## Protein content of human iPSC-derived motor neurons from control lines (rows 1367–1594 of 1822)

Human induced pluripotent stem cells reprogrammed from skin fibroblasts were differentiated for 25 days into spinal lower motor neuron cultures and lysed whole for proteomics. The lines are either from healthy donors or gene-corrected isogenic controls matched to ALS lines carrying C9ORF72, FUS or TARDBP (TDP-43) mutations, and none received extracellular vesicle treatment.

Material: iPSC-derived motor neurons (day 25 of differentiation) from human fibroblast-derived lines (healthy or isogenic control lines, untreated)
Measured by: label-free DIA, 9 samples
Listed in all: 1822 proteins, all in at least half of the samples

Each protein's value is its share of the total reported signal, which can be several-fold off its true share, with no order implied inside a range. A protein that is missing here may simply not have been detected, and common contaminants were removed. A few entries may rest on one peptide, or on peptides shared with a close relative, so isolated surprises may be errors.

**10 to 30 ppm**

| gene | name |
| --- | --- |
| ABI2 | Abl interactor 2 |
| ACACA | Acetyl-CoA carboxylase 1 |
| ACADVL | Very long-chain specific acyl-CoA dehydrogenase, mitochondrial |
| ACOT13 | Acyl-coenzyme A thioesterase 13 |
| ACSL3 | Fatty acid CoA ligase Acsl3 |
| ADPRS | ADP-ribosylhydrolase ARH3 |
| AGFG1 | Arf-GAP domain and FG repeat-containing protein 1 |
| AGK | Acylglycerol kinase, mitochondrial |
| AGO1 | Protein argonaute-1 |
| AHCYL1 | S-adenosylhomocysteine hydrolase-like protein 1 |
| AIP | AH receptor-interacting protein |
| AK4 | Adenylate kinase 4, mitochondrial |
| AKR1E2 | 1,5-anhydro-D-fructose reductase |
| AP2A1 | AP-2 complex subunit alpha-1 |
| AP2M1 | AP-2 complex subunit mu |
| ARHGAP1 | Rho GTPase-activating protein 1 |
| ARID1A | AT-rich interactive domain-containing protein 1A |
| ARL6IP5 | PRA1 family protein 3 |
| ARL8A | ADP-ribosylation factor-like protein 8A |
| ARMT1 | Damage-control phosphatase ARMT1 |
| ASRGL1 | Isoaspartyl peptidase/L-asparaginase |
| ATAD3A | ATPase family AAA domain-containing protein 3A |
| ATG3 | Ubiquitin-like-conjugating enzyme ATG3 |
| ATL1 | Atlastin-1 |
| ATP6V0A1 | V-type proton ATPase 116 kDa subunit a 1 |
| ATP6V1C1 | V-type proton ATPase subunit C 1 |
| ATP6V1D | V-type proton ATPase subunit D |
| B3GAT3 | Galactosylgalactosylxylosylprotein 3-beta-glucuronosyltransferase |
| BAZ1B | Tyrosine-protein kinase BAZ1B |
| BCL7A | B-cell CLL/lymphoma 7 protein family member A |
| BPHL | Serine hydrolase BPHL |
| BRD3 | Bromodomain-containing protein 3 |
| C11orf54 | Ester hydrolase C11orf54 |
| CAB39 | Calcium-binding protein 39 |
| CADM1 | Cell adhesion molecule 1 |
| CADM3 | Cell adhesion molecule 3 |
| CAPN2 | Calpain-2 catalytic subunit |
| CASK | Peripheral plasma membrane protein CASK |
| CAT | Catalase |
| CCDC47 | PAT complex subunit CCDC47 |
| CD276 | CD276 antigen |
| CD59 | CD59 glycoprotein |
| CDS2 | Phosphatidate cytidylyltransferase 2 |
| CGGBP1 | CGG triplet repeat-binding protein 1 |
| CNP | 2',3'-cyclic-nucleotide 3'-phosphodiesterase |
| CNPY3 | Protein canopy homolog 3 |
| CNTFR | Ciliary neurotrophic factor receptor subunit alpha |
| COL6A1 | Collagen alpha-1(VI) chain |
| COPG2 | Coatomer subunit gamma-2 |
| CORO1A | Coronin-1A |
| CORO1B | Coronin-1B |
| CPD | Carboxypeptidase D |
| CPLX2 | Complexin-2 |
| CPNE3 | Copine-3 |
| CTNNA1 | Catenin alpha-1 |
| CTSC | Dipeptidyl peptidase 1 |
| CUL2 | Cullin-2 |
| CUL5 | Cullin-5 |
| CYP51A1 | Lanosterol 14-alpha demethylase |
| DCAF7 | DDB1- and CUL4-associated factor 7 |
| DCAKD | Dephospho-CoA kinase domain-containing protein |
| DCPS | m7GpppX diphosphatase |
| DCTPP1 | dCTP pyrophosphatase 1 |
| DDX21 | Nucleolar RNA helicase 2 |
| DHRS7 | Dehydrogenase/reductase SDR family member 7 |
| DNAJB1 | DnaJ homolog subfamily B member 1 |
| DNAJC7 | DnaJ homolog subfamily C member 7 |
| DNAJC9 | DnaJ homolog subfamily C member 9 |
| DTYMK | Thymidylate kinase |
| EDC3 | Enhancer of mRNA-decapping protein 3 |
| EIF5B | Eukaryotic translation initiation factor 5B |
| EPM2AIP1 | EPM2A-interacting protein 1 |
| ESYT1 | Extended synaptotagmin-1 |
| FAM241B | Protein FAM241B |
| FLYWCH2 | FLYWCH family member 2 |
| FXYD6 | FXYD domain-containing ion transport regulator 6 |
| GABARAPL2 | Gamma-aminobutyric acid receptor-associated protein-like 2 |
| GGCT | Gamma-glutamylcyclotransferase |
| GLB1 | Beta-galactosidase |
| GOLGA2 | Golgin subfamily A member 2 |
| GPS1 | COP9 signalosome complex subunit 1 |
| GSTM3 | Glutathione S-transferase Mu 3 |
| GSTO1 | Glutathione S-transferase omega-1 |
| HAGH | Hydroxyacylglutathione hydrolase, mitochondrial |
| HDHD5 | Haloacid dehalogenase-like hydrolase domain-containing 5 |
| HEXA | Beta-hexosaminidase subunit alpha |
| HEXB | Beta-hexosaminidase subunit beta |
| HIBADH | 3-hydroxyisobutyrate dehydrogenase, mitochondrial |
| HIBCH | 3-hydroxyisobutyryl-CoA hydrolase, mitochondrial |
| HOOK3 | Protein Hook homolog 3 |
| HOXC8 | Homeobox protein Hox-C8 |
| HPRT1 | Hypoxanthine-guanine phosphoribosyltransferase |
| HSDL1 | Inactive hydroxysteroid dehydrogenase-like protein 1 |
| HSPA13 | Heat shock 70 kDa protein 13 |
| IARS2 | Isoleucine--tRNA ligase, mitochondrial |
| IRF2BPL | Probable E3 ubiquitin-protein ligase IRF2BPL |
| KGD4 | Alpha-ketoglutarate dehydrogenase component 4 |
| KIF1A | Kinesin-like protein KIF1A |
| KIF2A | Kinesin-like protein KIF2A |
| LAMTOR4 | Ragulator complex protein LAMTOR4 |
| LGALS1 | Galectin-1 |
| LNPK | Endoplasmic reticulum junction formation protein lunapark |
| LRPAP1 | Alpha-2-macroglobulin receptor-associated protein |
| LSM14B | Protein LSM14 homolog B |
| LSM2 | U6 snRNA-associated Sm-like protein LSm2 |
| LUC7L | Putative RNA-binding protein Luc7-like 1 |
| LUC7L3 | Luc7-like protein 3 |
| MAP1A | Microtubule-associated protein 1A |
| MAP7D1 | MAP7 domain-containing protein 1 |
| MCFD2 | Multiple coagulation factor deficiency protein 2 |
| MCM7 | DNA replication licensing factor MCM7 |
| MCTS1 | Malignant T-cell-amplified sequence 1 |
| MEAK7 | MTOR-associated protein MEAK7 |
| MECP2 | Methyl-CpG-binding protein 2 |
| MEX3A | RNA-binding protein MEX3A |
| MIEN1 | Migration and invasion enhancer 1 |
| MMAB | Corrinoid adenosyltransferase MMAB |
| MMUT | Methylmalonyl-CoA mutase, mitochondrial |
| MPDU1 | Mannose-P-dolichol utilization defect 1 protein |
| MRPL1 | Large ribosomal subunit protein uL1m |
| MRPL50 | Large ribosomal subunit protein mL50 |
| MSH2 | DNA mismatch repair protein Msh2 |
| MT-ATP6 | ATP synthase F(0) complex subunit a |
| MTAP | S-methyl-5'-thioadenosine phosphorylase |
| MYDGF | Myeloid-derived growth factor |
| MYO18A | Unconventional myosin-XVIIIa |
| NAA10 | N-alpha-acetyltransferase 10 |
| NAA15 | N-alpha-acetyltransferase 15, NatA auxiliary subunit |
| NAE1 | NEDD8-activating enzyme E1 regulatory subunit |
| NAGA | Alpha-N-acetylgalactosaminidase |
| NAGK | N-acetyl-D-glucosamine kinase |
| NDUFA10 | NADH dehydrogenase [ubiquinone] 1 alpha subcomplex subunit 10, mitochondrial |
| NDUFAB1 | Acyl carrier protein, mitochondrial |
| NDUFAF4 | NADH dehydrogenase [ubiquinone] 1 alpha subcomplex assembly factor 4 |
| NDUFB11 | NADH dehydrogenase [ubiquinone] 1 beta subcomplex subunit 11, mitochondrial |
| NDUFB2 | NADH dehydrogenase [ubiquinone] 1 beta subcomplex subunit 2, mitochondrial |
| NDUFB3 | NADH dehydrogenase [ubiquinone] 1 beta subcomplex subunit 3 |
| NDUFS8 | NADH dehydrogenase [ubiquinone] iron-sulfur protein 8, mitochondrial |
| NHLRC2 | NHL repeat-containing protein 2 |
| NIPSNAP2 | Protein NipSnap homolog 2 |
| NPLOC4 | Nuclear protein localization protein 4 homolog |
| NSUN2 | RNA cytosine C(5)-methyltransferase NSUN2 |
| NUDT3 | Diphosphoinositol polyphosphate phosphohydrolase 1 |
| NUP155 | Nuclear pore complex protein Nup155 |
| PDCD6 | Programmed cell death protein 6 |
| PDS5B | Sister chromatid cohesion protein PDS5 homolog B |
| PDXP | Chronophin |
| PEX14 | Peroxisomal membrane protein PEX14 |
| PGM1 | Phosphoglucomutase-1 |
| PHF5A | PHD finger-like domain-containing protein 5A |
| PHYHIPL | Phytanoyl-CoA hydroxylase-interacting protein-like |
| PLAA | Phospholipase A-2-activating protein |
| PLCG1 | 1-phosphatidylinositol 4,5-bisphosphate phosphodiesterase gamma-1 |
| PLIN3 | Perilipin-3 |
| PLXNA1 | Plexin-A1 |
| PMVK | Phosphomevalonate kinase |
| PNPT1 | Polyribonucleotide nucleotidyltransferase 1, mitochondrial |
| PODXL | Podocalyxin |
| POLDIP3 | Polymerase delta-interacting protein 3 |
| PPP1R2 | Protein phosphatase inhibitor 2 |
| PPP1R8 | Nuclear inhibitor of protein phosphatase 1 |
| PPP2R2A | Serine/threonine-protein phosphatase 2A 55 kDa regulatory subunit B alpha isoform |
| PPP2R5D | Serine/threonine-protein phosphatase 2A 56 kDa regulatory subunit |
| PRCP | Lysosomal Pro-X carboxypeptidase |
| PRPF4 | U4/U6 small nuclear ribonucleoprotein Prp4 |
| PRRC1 | Protein PRRC1 |
| PTRH2 | Peptidyl-tRNA hydrolase 2, mitochondrial |
| PTRHD1 | Putative peptidyl-tRNA hydrolase PTRHD1 |
| PUDP | Pseudouridine-5'-phosphatase |
| PYCR2 | Pyrroline-5-carboxylate reductase 2 |
| RAB2B | Ras-related protein Rab-2B |
| RAB6A | Ras-related protein Rab-6A |
| RABGAP1 | Rab GTPase-activating protein 1 |
| RAE1 | mRNA export factor RAE1 |
| RBM42 | RNA-binding protein 42 |
| RHEB | GTP-binding protein Rheb |
| RNMT | mRNA cap guanine-N(7) methyltransferase |
| RPA3 | Replication protein A 14 kDa subunit |
| RPL30 | 60S ribosomal protein L30 |
| RPL36A | 60S ribosomal protein L36a |
| S100A10 | Protein S100-A10 |
| SACM1L | Phosphatidylinositide phosphatase SAC1 |
| SAMM50 | Sorting and assembly machinery component 50 homolog |
| SCO1 | Protein SCO1 homolog, mitochondrial |
| SEC63 | Translocation protein SEC63 homolog |
| SEZ6L2 | Seizure 6-like protein 2 |
| SF3B6 | Splicing factor 3B subunit 6 |
| SGTB | Small glutamine-rich tetratricopeptide repeat-containing protein beta |
| SH3GLB1 | Endophilin-B1 |
| SKIC8 | Superkiller complex protein 8 |
| SMARCB1 | SWI/SNF-related matrix-associated actin-dependent regulator of chromatin subfamily B member 1 |
| SNAP91 | Clathrin coat assembly protein AP180 |
| SNCA | Alpha-synuclein |
| SNX1 | Sorting nexin-1 |
| SOGA3 | Protein SOGA3 |
| SPCS3 | Signal peptidase complex subunit 3 |
| SRM | Spermidine synthase |
| SRPRA | Signal recognition particle receptor subunit alpha |
| SRRM1 | Serine/arginine repetitive matrix protein 1 |
| SS18L1 | Calcium-responsive transactivator |
| STT3B | Dolichyl-diphosphooligosaccharide--protein glycosyltransferase subunit STT3B |
| STX8 | Syntaxin-8 |
| SYAP1 | Synapse-associated protein 1 |
| SYNRG | Synergin gamma |
| SYP | Synaptophysin |
| SYT17 | Synaptotagmin-17 |
| THOP1 | Thimet oligopeptidase |
| TM9SF3 | Transmembrane 9 superfamily member 3 |
| TMEM109 | Voltage-gated monoatomic cation channel TMEM109 |
| TMEM256-PLSCR3 | TMEM256-PLSCR3 readthrough (NMD candidate) |
| TMEM35A | Novel acetylcholine receptor chaperone |
| TRIM2 | Tripartite motif-containing protein 2 |
| TTC1 | Tetratricopeptide repeat protein 1 |
| TUBG1 | Tubulin gamma-1 chain |
| TXLNA | Alpha-taxilin |
| UBA6 | Ubiquitin-like modifier-activating enzyme 6 |
| UBFD1 | Ubiquitin domain-containing protein UBFD1 |
| UBL5 | Ubiquitin-like protein 5 |
| USP10 | Ubiquitin carboxyl-terminal hydrolase 10 |
| USP9X | Ubiquitin carboxyl-terminal hydrolase 9X |
| VAC14 | Protein VAC14 homolog |
| VTI1B | Vesicle transport through interaction with t-SNAREs homolog 1B |
| WDR18 | WD repeat-containing protein 18 |
| XPO5 | Exportin-5 |
| ZFR | Zinc finger RNA-binding protein |
| ZNF207 | BUB3-interacting and GLEBS motif-containing protein ZNF207 |
| ZPR1 | Zinc finger protein ZPR1 |
| ZYX | Zyxin |